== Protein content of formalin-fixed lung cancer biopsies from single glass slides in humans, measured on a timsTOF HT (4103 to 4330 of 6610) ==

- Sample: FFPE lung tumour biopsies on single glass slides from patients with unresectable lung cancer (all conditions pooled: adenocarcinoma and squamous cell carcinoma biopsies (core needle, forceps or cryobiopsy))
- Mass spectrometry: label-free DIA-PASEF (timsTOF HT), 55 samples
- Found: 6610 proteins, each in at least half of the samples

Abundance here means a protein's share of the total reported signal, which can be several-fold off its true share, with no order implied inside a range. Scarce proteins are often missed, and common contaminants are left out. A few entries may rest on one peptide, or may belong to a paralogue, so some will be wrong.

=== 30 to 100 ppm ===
- AAAS
- ABLIM1
- ACAN
- ADNP
- ADPRH
- ALDH5A1
- ANKRD30B
- ANLN
- ANXA8
- APIP
- ARHGAP9
- ARHGEF10L
- ARHGEF11
- ARID1A
- ASCC3
- ATXN2
- BLOC1S3
- BNIP2
- BOLA1
- C2CD5
- CBX8
- CCNY
- CD209
- CD38
- CD82
- CDKAL1
- CEP170B
- CHD8
- CHMP2B
- CHMP5
- COBLL1
- COG8
- CREBBP
- CROCC2
- CRTAC1
- CRTC2
- CRYL1
- CWC15
- CYFIP2
- DCAKD
- DDX51
- DDX52
- DDX56
- DDX60
- DEGS1
- DENND4B
- DNAH5
- DNALI1
- DNLZ
- DOCK7
- EEF2K
- ELP1
- ELP3
- EXOSC1
- EXT2
- F12
- FAF1
- FAM20B
- FARS2
- FGL2
- FIG4
- FLYWCH2
- FNBP1L
- GEMIN5
- GID8
- GIMAP7
- GLMN
- GPN1
- GTPBP1
- HEATR3
- HERPUD1
- HIF1AN
- HKDC1
- HYPK
- IGHV3-15
- INPP1
- INPPL1
- INTS4
- ITM2B
- JAGN1
- JUNB
- KCNAB2
- KLF5
- KNL1
- KPNA2
- LARS2
- LMTK2
- LOX
- LOXL1
- LRRC8A
- LRRC8C
- LSM1
- LTBP3
- LYPLA2
- MAP4K5
- MARCHF5
- MAX
- MED15
- MEIS1
- METRNL
- MFAP1
- MFN2
- MKRN2
- MLYCD
- MOB2
- MORC3
- MOSPD2
- MRPS21
- MRPS30
- MSH3
- MTCH1
- MTMR12
- MTMR3
- MVD
- MXRA8
- MYO9B
- MZT1
- NAB2
- NCAPD2
- NCAPH
- NF2
- NOL10
- NR2C2AP
- NRF1
- NRGN
- NUBPL
- OCLN
- OTULINL
- PARP10
- PATL1
- PCBD2
- PDGFA
- PDK3
- PEX3
- PHF23
- PHLDB2
- PI4K2A
- PIGT
- PNPLA8
- POLR2D
- POLR3D
- PRKAB2
- PSTPIP1
- PTPRCAP
- PUM2
- PWP2
- PYCR1
- RAB8A
- RALGAPB
- RANBP10
- RBM28
- REPS1
- RFC3
- RFT1
- RFTN1
- RHEB
- RNF114
- RTKN
- RTN1
- RUSF1
- SDCBP2
- SDE2
- SELENOO
- SELENOS
- SERPINE1
- SETMAR
- SIAE
- SLC27A1
- SLC30A6
- SMC5
- SNX15
- SPECC1
- STAG2
- STX17
- SUMO1
- SUN1
- TACC3
- TAMM41
- TAPBPL
- TBC1D9B
- TEX10
- THEMIS2
- TLR2
- TMED1
- TMEM106B
- TRMT6
- TRPV2
- TTC17
- UBAP2
- UTP14A
- UTP18
- VEZF1
- VPS8
- XAB2
- XXYLT1
- YPEL5
- YTHDF1
- ZBTB4
- ZC3H18
- ZDHHC3
- ZDHHC5
- ZGPAT

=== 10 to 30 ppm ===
- ATG4B
- CHID1
- CHMP3
- CLCN3
- DAP
- GUCY1A1
- GZMK
- HDHD2
- IL36G
- IRF2BP1
- LHPP
- MAGED2
- MSTO1
- OXA1L
- PCF11
- QTRT2
- RDH13
- SAMD9
- SENP3
- SLC9A9
- STEAP3
- TEP1
- TUBGCP2
- UACA
- UBE3B
- UBR5